Title: JEQ12_011227, Calpain-1 catalytic subunit, Ovis aries [A0A836CV14]

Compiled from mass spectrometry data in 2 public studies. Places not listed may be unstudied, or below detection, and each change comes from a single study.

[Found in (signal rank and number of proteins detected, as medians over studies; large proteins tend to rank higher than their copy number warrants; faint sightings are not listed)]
lymphatic muscle cells: rank 100 of 770 (1 study)

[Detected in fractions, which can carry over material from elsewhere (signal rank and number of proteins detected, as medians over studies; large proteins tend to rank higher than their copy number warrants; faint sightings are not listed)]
amniotic epithelial cells, culture medium: rank 450 of 2400 (1 study)
amniotic epithelial cells, microvesicle-depleted culture medium: rank 510 of 2100 (1 study)